**Zea mays GAPC2 Glyceraldehyde-3-phosphate dehydrogenase 2, cytosolic**

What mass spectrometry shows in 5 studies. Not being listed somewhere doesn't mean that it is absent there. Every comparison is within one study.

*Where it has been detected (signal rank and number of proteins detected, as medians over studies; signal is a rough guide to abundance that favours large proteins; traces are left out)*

- embryo  no. 5 of 1700 (1 study)

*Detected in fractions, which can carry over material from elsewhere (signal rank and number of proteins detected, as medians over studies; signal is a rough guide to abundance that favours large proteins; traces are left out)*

- root apoplast, apoplastic fluid  no. 10 of 1200 (1 study)
- leaf, depleted of abundant proteins  no. 41 of 2100 (1 study)
- root, soluble fraction  no. 34 of 1100 (1 study)

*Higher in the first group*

- callus induced from immature embryo (one month) vs immature embryo [callus induced in culture from immature zygotic embryos of maize Tuxpeño VS-535 vs immature zygotic embryos of maize Tuxpeño VS-535]: 1.6x (n=3)

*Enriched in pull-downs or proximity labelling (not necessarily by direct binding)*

- FEA3-TurboID pull-down vs non-transgenic pull-down [streptavidin pull-downs from shoot apices of maize plants treated with biotin vs streptavidin pull-downs from shoot apices of maize non-transgenic plants treated with biotin]: 2.2x (n=3)
- BAM1D-TurboID pull-down vs non-transgenic pull-down [streptavidin pull-downs from shoot apices of maize plants treated with biotin vs streptavidin pull-downs from shoot apices of maize non-transgenic plants treated with biotin]: 2.4x (n=3)